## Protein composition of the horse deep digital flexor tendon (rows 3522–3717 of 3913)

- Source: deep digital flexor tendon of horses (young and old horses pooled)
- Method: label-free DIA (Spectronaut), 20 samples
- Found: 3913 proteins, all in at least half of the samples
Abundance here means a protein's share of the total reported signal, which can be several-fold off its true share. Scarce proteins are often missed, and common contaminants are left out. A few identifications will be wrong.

| Rank | Gene name | Protein name | Share (ppm) | Seen in |
| --- | --- | --- | --- | --- |
| 3522 | GALNT15 | Polypeptide N-acetylgalactosaminyltransferase | 6.9 | 14/20 |
| 3523 | ARAF | non-specific serine/threonine protein kinase | 6.9 | 10/20 |
| 3524 | A0A3Q2I8J7 | Jacalin-type lectin domain-containing protein | 6.9 | 12/20 |
| 3525 | RRAGA | Ras-related GTP-binding protein | 6.9 | 12/20 |
| 3526 | POLR1C | DNA-directed RNA polymerases I and III subunit RPAC1 | 6.9 | 13/20 |
| 3527 | PSMD10 | Proteasome 26S subunit, non-ATPase 10 | 6.9 | 20/20 |
| 3528 | WIPI2 | WD repeat domain phosphoinositide-interacting protein 2 | 6.9 | 11/20 |
| 3529 | RAB3GAP1 | Rab3 GTPase-activating protein catalytic subunit | 6.8 | 15/20 |
| 3530 | GAS1 | Growth arrest specific 1 | 6.8 | 12/20 |
| 3531 | VPS51 | Vacuolar protein sorting-associated protein 51 homolog | 6.8 | 16/20 |
| 3532 | CCDC141 | Coiled-coil domain containing 141 | 6.8 | 14/20 |
| 3533 | PPP1R18 | Protein phosphatase 1 regulatory subunit 18 | 6.8 | 14/20 |
| 3534 | FAM114A2 | Family with sequence similarity 114 member A2 | 6.8 | 16/20 |
| 3535 | MTMR9 | Myotubularin related protein 9 | 6.8 | 16/20 |
| 3536 | RIPOR1 | RHO family interacting cell polarization regulator 1 | 6.8 | 10/20 |
| 3537 | PML | PML nuclear body scaffold | 6.8 | 10/20 |
| 3538 | GOSR1 | Golgi SNAP receptor complex member 1 | 6.8 | 15/20 |
| 3539 | ACOT8 | palmitoyl-CoA hydrolase | 6.8 | 15/20 |
| 3540 | INPPL1 | Phosphatidylinositol 3,4,5-trisphosphate 5-phosphatase 2 | 6.8 | 15/20 |
| 3541 | AMACR | Alpha-methylacyl-CoA racemase | 6.8 | 10/20 |
| 3542 | USP15 | Ubiquitin carboxyl-terminal hydrolase | 6.7 | 19/20 |
| 3543 | PID1 | Phosphotyrosine interaction domain containing 1 | 6.7 | 17/20 |
| 3544 | MPP7 | MAGUK p55 subfamily member 7 | 6.7 | 15/20 |
| 3545 | PSTPIP2 | Proline-serine-threonine phosphatase interacting protein 2 | 6.7 | 10/20 |
| 3546 | PDE2A | Phosphodiesterase | 6.6 | 16/20 |
| 3547 | SDF2L1 | Stromal cell derived factor 2 like 1 | 6.6 | 13/20 |
| 3548 | NDC1 | Nucleoporin NDC1 | 6.6 | 14/20 |
| 3549 | PDE12 | Phosphodiesterase 12 | 6.6 | 12/20 |
| 3550 | GUCY1A1 | Guanylate cyclase soluble subunit alpha-1 | 6.6 | 19/20 |
| 3551 | STAR | U6 snRNA-associated Sm-like protein LSm1 | 6.6 | 14/20 |
| 3552 | PUS7 | Pseudouridine synthase 7 | 6.6 | 14/20 |
| 3553 | HYCC1 | Hyccin PI4KA lipid kinase complex subunit 1 | 6.6 | 17/20 |
| 3554 | COL6A6 | Collagen type VI alpha 6 chain | 6.6 | 11/20 |
| 3555 | ABCF3 | ATP binding cassette subfamily F member 3 | 6.6 | 11/20 |
| 3556 | RAP2A | Ras-related protein Rap-2 | 6.6 | 14/20 |
| 3557 | FAM210B | Family with sequence similarity 210 member B | 6.5 | 12/20 |
| 3558 | FHOD1 | Formin homology 2 domain containing 1 | 6.5 | 13/20 |
| 3559 | THBD | Thrombomodulin | 6.5 | 11/20 |
| 3560 | CASTOR2 | Cytosolic arginine sensor for mTORC1 subunit 2 | 6.5 | 12/20 |
| 3561 | HOPX | Homeodomain-only protein | 6.5 | 10/20 |
| 3562 | STBD1 | Starch binding domain 1 | 6.5 | 10/20 |
| 3563 | ASPSCR1 | ASPSCR1 tether for SLC2A4, UBX domain containing | 6.5 | 11/20 |
| 3564 | STARD5 | StAR related lipid transfer domain containing 5 | 6.5 | 16/20 |
| 3565 | SPPL2A | Signal peptide peptidase like 2A | 6.5 | 16/20 |
| 3566 | RBCK1 | RanBP-type and C3HC4-type zinc finger-containing protein 1 | 6.5 | 14/20 |
| 3567 | RDH14 | Retinol dehydrogenase 14 | 6.4 | 12/20 |
| 3568 | ZFYVE16 | Zinc finger FYVE domain-containing protein | 6.4 | 14/20 |
| 3569 | PLXND1 | Plexin D1 | 6.4 | 13/20 |
| 3570 | CPSF1 | Cleavage and polyadenylation specific factor 1 | 6.3 | 15/20 |
| 3571 | A0A3Q2HS54 | Cadherin domain-containing protein | 6.3 | 14/20 |
| 3572 | TPP2 | Tripeptidyl-peptidase 2 | 6.3 | 19/20 |
| 3573 | STUB1 | STIP1 homology and U-box containing protein 1 | 6.3 | 12/20 |
| 3574 | VNN2 | Vanin 2 | 6.3 | 12/20 |
| 3575 | TSSC4 | U5 small nuclear ribonucleoprotein TSSC4 | 6.2 | 13/20 |
| 3576 | MAP4K5 | Mitogen-activated protein kinase kinase kinase kinase 5 | 6.2 | 12/20 |
| 3577 | CTCF | CCCTC-binding factor | 6.2 | 11/20 |
| 3578 | SSH3 | protein-serine/threonine phosphatase | 6.2 | 14/20 |
| 3579 | PCSK1N | Proprotein convertase subtilisin/kexin type 1 inhibitor | 6.2 | 15/20 |
| 3580 | NPL | N-acetylneuraminate lyase | 6.2 | 18/20 |
| 3581 | SMARCA2 | QLQ domain-containing protein | 6.2 | 14/20 |
| 3582 | LIPA | sterol esterase | 6.2 | 11/20 |
| 3583 | CRTC2 | CREB regulated transcription coactivator 2 | 6.2 | 14/20 |
| 3584 | TM2D1 | TM2 domain containing 1 | 6.2 | 13/20 |
| 3585 | RING1 | E3 ubiquitin-protein ligase RING1 | 6.2 | 10/20 |
| 3586 | STXBP6 | Syntaxin binding protein 6 | 6.2 | 12/20 |
| 3587 | DYNLT1 | Dynein light chain Tctex-type 1 | 6.2 | 20/20 |
| 3588 | RABEP1 | Rabaptin, RAB GTPase binding effector protein 1 | 6.2 | 14/20 |
| 3589 | BRD4 | Bromodomain containing 4 | 6.1 | 13/20 |
| 3590 | SART1 | Spliceosome associated factor 1, recruiter of U4/U6.U5 tri-snRNP | 6.1 | 13/20 |
| 3591 | KIAA1671 | KIAA1671 | 6.1 | 19/20 |
| 3592 | CNOT7 | CCR4-NOT transcription complex subunit 7 | 6.1 | 16/20 |
| 3593 | TACC2 | Transforming acidic coiled-coil containing protein 2 | 6.1 | 13/20 |
| 3594 | HDAC4 | Histone deacetylase | 6.1 | 17/20 |
| 3595 | CORO7 | Coronin | 6.1 | 11/20 |
| 3596 | FRMD8 | FERM domain-containing protein 8 | 6 | 12/20 |
| 3597 | PPP4R1 | Protein phosphatase 4 regulatory subunit 1 | 6 | 12/20 |
| 3598 | KIRREL1 | Kirre like nephrin family adhesion molecule 1 | 6 | 14/20 |
| 3599 | WDR37 | WD repeat-containing protein 37 | 6 | 11/20 |
| 3600 | A0A9L0RK94 | TGFBR3/Endoglin-like N-terminal domain-containing protein | 6 | 14/20 |
| 3601 | TERF2 | Telomeric repeat binding factor 2 | 6 | 17/20 |
| 3602 | ZNF830 | Zinc finger protein 830 | 6 | 17/20 |
| 3603 | AAAS | Aladin WD repeat nucleoporin | 6 | 10/20 |
| 3604 | NUP160 | Nucleoporin 160 | 6 | 15/20 |
| 3605 | CDC42BPA | non-specific serine/threonine protein kinase | 5.9 | 16/20 |
| 3606 | NELFA | Negative elongation factor complex member A | 5.9 | 14/20 |
| 3607 | NOLC1 | Nucleolar and coiled-body phosphoprotein 1 | 5.9 | 15/20 |
| 3608 | OAS3 | 2'-5' oligoadenylate synthase | 5.9 | 12/20 |
| 3609 | SEC11C | Signal peptidase complex catalytic subunit SEC11 | 5.9 | 11/20 |
| 3610 | VPS53 | Vacuolar protein sorting-associated protein 53 homolog | 5.9 | 15/20 |
| 3611 | ARMC6 | Armadillo repeat containing 6 | 5.9 | 15/20 |
| 3612 | CGGBP1 | CGG triplet repeat binding protein 1 | 5.9 | 10/20 |
| 3613 | BCCIP | BRCA2 and CDKN1A-interacting protein | 5.8 | 14/20 |
| 3614 | ILKAP | protein-serine/threonine phosphatase | 5.8 | 14/20 |
| 3615 | TPRKB | TP53RK binding protein | 5.8 | 17/20 |
| 3616 | CSNK2A2 | Casein kinase 2 alpha 2 | 5.8 | 14/20 |
| 3617 | TRPC5 | Transient receptor potential cation channel subfamily C member 5 | 5.8 | 12/20 |
| 3618 | TGFBR3 | Transforming growth factor beta receptor 3 | 5.8 | 20/20 |
| 3619 | GOLGA5 | Golgin subfamily A member 5 | 5.8 | 17/20 |
| 3620 | COPS7B | COP9 signalosome subunit 7B | 5.7 | 11/20 |
| 3621 | ZBTB20 | Zinc finger and BTB domain containing 20 | 5.7 | 14/20 |
| 3622 | CHAMP1 | Chromosome alignment maintaining phosphoprotein 1 | 5.7 | 16/20 |
| 3623 | PLA1A | Phospholipase A1 member A | 5.7 | 11/20 |
| 3624 | WDR11 | WD repeat domain 11 | 5.7 | 14/20 |
| 3625 | KDELR2 | ER lumen protein-retaining receptor | 5.7 | 12/20 |
| 3626 | CPM | Carboxypeptidase M | 5.7 | 13/20 |
| 3627 | SIGLEC1 | Sialic acid binding Ig like lectin 1 | 5.7 | 14/20 |
| 3628 | STK25 | non-specific serine/threonine protein kinase | 5.7 | 12/20 |
| 3629 | TPBG | Trophoblast glycoprotein | 5.6 | 13/20 |
| 3630 | SLC4A2 | Anion exchange protein 2 | 5.6 | 10/20 |
| 3631 | SCYL2 | SCY1 like pseudokinase 2 | 5.6 | 16/20 |
| 3632 | DDRGK1 | DDRGK domain-containing protein 1 | 5.6 | 15/20 |
| 3633 | PIP5K1A | Phosphatidylinositol-4-phosphate 5-kinase type 1 alpha | 5.6 | 10/20 |
| 3634 | RIGI | RNA helicase | 5.5 | 10/20 |
| 3635 | RILPL1 | RILP-like protein 1 | 5.5 | 10/20 |
| 3636 | SLC7A1 | Solute carrier family 7 member 1 | 5.5 | 10/20 |
| 3637 | CAMSAP2 | Calmodulin regulated spectrin associated protein family member 2 | 5.5 | 16/20 |
| 3638 | EXOSC10 | Exosome component 10 | 5.5 | 15/20 |
| 3639 | BIN2 | Bridging integrator 2 | 5.5 | 12/20 |
| 3640 | ISY1 | ISY1 splicing factor homolog | 5.5 | 11/20 |
| 3641 | ABCB7 | Iron-sulfur clusters transporter ABCB7, mitochondrial | 5.5 | 15/20 |
| 3642 | CCDC183 | Coiled-coil domain containing 183 | 5.5 | 13/20 |
| 3643 | A0A3Q2HZS5 | AIG1-type G domain-containing protein | 5.5 | 12/20 |
| 3644 | CKM | Creatine kinase M-type | 5.5 | 11/20 |
| 3645 | UNC119 | Unc-119 lipid binding chaperone | 5.4 | 14/20 |
| 3646 | WDR26 | WD repeat-containing protein 26 | 5.4 | 11/20 |
| 3647 | COG2 | Conserved oligomeric Golgi complex subunit 2 | 5.4 | 13/20 |
| 3648 | DIP2C | Disco interacting C | 5.4 | 14/20 |
| 3649 | AGFG2 | ArfGAP with FG repeats 2 | 5.4 | 14/20 |
| 3650 | RCSD1 | RCSD domain containing 1 | 5.3 | 14/20 |
| 3651 | METAP1 | Methionine aminopeptidase | 5.3 | 14/20 |
| 3652 | MTX3 | Metaxin | 5.3 | 12/20 |
| 3653 | KIF2A | Kinesin-like protein | 5.3 | 12/20 |
| 3654 | CASP7 | Caspase 7 | 5.3 | 15/20 |
| 3655 | THOC6 | THO complex subunit 6 | 5.3 | 11/20 |
| 3656 | TMED1 | Transmembrane emp24 domain-containing protein 1 | 5.3 | 10/20 |
| 3657 | UPF2 | UPF2 regulator of nonsense mediated mRNA decay | 5.3 | 13/20 |
| 3658 | VPS45 | Vacuolar protein sorting 45 homolog | 5.3 | 15/20 |
| 3659 | RASA1 | RAS p21 protein activator 1 | 5.3 | 13/20 |
| 3660 | RABGAP1 | RAB GTPase activating protein 1 | 5.3 | 13/20 |
| 3661 | CLPTM1 | CLPTM1 regulator of GABA type A receptor forward trafficking | 5.3 | 12/20 |
| 3662 | ACOX1 | Acyl-coenzyme A oxidase | 5.3 | 18/20 |
| 3663 | SPON1 | Spondin-1 | 5.3 | 14/20 |
| 3664 | LMF2 | Lipase maturation factor | 5.3 | 13/20 |
| 3665 | PACS2 | Phosphofurin acidic cluster sorting protein 2 | 5.2 | 14/20 |
| 3666 | NF1 | Neurofibromin 1 | 5.2 | 12/20 |
| 3667 | MTOR | Serine/threonine-protein kinase mTOR | 5.2 | 15/20 |
| 3668 | PPP1R21 | Protein phosphatase 1 regulatory subunit 21 | 5.2 | 15/20 |
| 3669 | TSPAN15 | Tetraspanin 15 | 5.2 | 10/20 |
| 3670 | CNOT1 | CCR4-NOT transcription complex subunit 1 | 5.2 | 15/20 |
| 3671 | ACSS2 | Propionate--CoA ligase | 5.2 | 12/20 |
| 3672 | ARMCX1 | Armadillo repeat containing X-linked 1 | 5.2 | 10/20 |
| 3673 | SMS | Spermine synthase | 5.2 | 16/20 |
| 3674 | MAN2C1 | alpha-mannosidase | 5.2 | 12/20 |
| 3675 | FYCO1 | FYVE and coiled-coil domain autophagy adaptor 1 | 5.2 | 12/20 |
| 3676 | VPS13A | Vacuolar protein sorting 13 homolog A | 5.2 | 11/20 |
| 3677 | GAB1 | GRB2 associated binding protein 1 | 5.1 | 14/20 |
| 3678 | IGF1R | Tyrosine-protein kinase receptor | 5.1 | 15/20 |
| 3679 | NIPSNAP1 | Nipsnap homolog 1 | 5.1 | 13/20 |
| 3680 | DNTTIP1 | Deoxynucleotidyltransferase terminal-interacting protein 1 | 5.1 | 12/20 |
| 3681 | NR2F2 | COUP transcription factor 2 | 5.1 | 10/20 |
| 3682 | TXNDC15 | Thioredoxin domain containing 15 | 5.1 | 10/20 |
| 3683 | FDX2 | Ferredoxin-2, mitochondrial | 5.1 | 17/20 |
| 3684 | CDK5 | Cell division protein kinase 5 | 5.1 | 13/20 |
| 3685 | KDELR3 | ER lumen protein-retaining receptor | 5.1 | 11/20 |
| 3686 | ACBD5 | Acyl-CoA-binding domain-containing protein 5 | 5 | 11/20 |
| 3687 | RNF170 | E3 ubiquitin-protein ligase RNF170 | 5 | 12/20 |
| 3688 | STAG2 | Cohesin subunit SA | 5 | 13/20 |
| 3689 | NDUFS5 | NADH dehydrogenase [ubiquinone] iron-sulfur protein 5 | 5 | 11/20 |
| 3690 | STXBP2 | Syntaxin-binding protein 2 | 5 | 17/20 |
| 3691 | SLAIN2 | SLAIN motif family member 2 | 5 | 13/20 |
| 3692 | CPD | Carboxypeptidase D | 5 | 10/20 |
| 3693 | BAIAP2 | Brain-specific angiogenesis inhibitor 1-associated protein 2 | 5 | 14/20 |
| 3694 | FBXO6 | F-box protein 6 | 5 | 12/20 |
| 3695 | PWP1 | PWP1 homolog, endonuclein | 4.9 | 13/20 |
| 3696 | XRN2 | 5'-3' exoribonuclease | 4.9 | 15/20 |
| 3697 | UBAP2L | Ubiquitin associated protein 2 like | 4.9 | 15/20 |
| 3698 | ALKBH5 | RNA demethylase ALKBH5 | 4.9 | 13/20 |
| 3699 | TEAD1 | TEA domain transcription factor 1 | 4.9 | 11/20 |
| 3700 | FER | Tyrosine-protein kinase | 4.9 | 15/20 |
| 3701 | CAMKK2 | Calcium/calmodulin dependent protein kinase kinase 2 | 4.9 | 10/20 |
| 3702 | EIF4E2 | Eukaryotic translation initiation factor 4E family member 2 | 4.9 | 12/20 |
| 3703 | LUC7L | LUC7 like | 4.9 | 12/20 |
| 3704 | SMPDL3A | Sphingomyelin phosphodiesterase acid like 3A | 4.9 | 14/20 |
| 3705 | KCNAB2 | Voltage-gated potassium channel subunit beta-1 | 4.9 | 12/20 |
| 3706 | RASA3 | RAS p21 protein activator 3 | 4.9 | 11/20 |
| 3707 | BORCS6 | BLOC-1 related complex subunit 6 | 4.8 | 14/20 |
| 3708 | PODNL1 | Podocan like 1 | 4.8 | 13/20 |
| 3709 | PDS5A | PDS5 cohesin associated factor A | 4.8 | 14/20 |
| 3710 | ELMO2 | Engulfment and cell motility 2 | 4.8 | 12/20 |
| 3711 | FNBP1L | Formin-binding protein 1-like | 4.8 | 11/20 |
| 3712 | JPT1 | Jupiter microtubule associated homolog 1 | 4.8 | 13/20 |
| 3713 | TMEM179B | Transmembrane protein 179B | 4.8 | 11/20 |
| 3714 | ZHX3 | Zinc fingers and homeoboxes 3 | 4.8 | 10/20 |
| 3715 | FAS | Tumor necrosis factor receptor superfamily member 6 | 4.8 | 11/20 |
| 3716 | AHR | Aryl hydrocarbon receptor | 4.7 | 12/20 |
| 3717 | TAF15 | TATA-box binding protein associated factor 15 | 4.7 | 13/20 |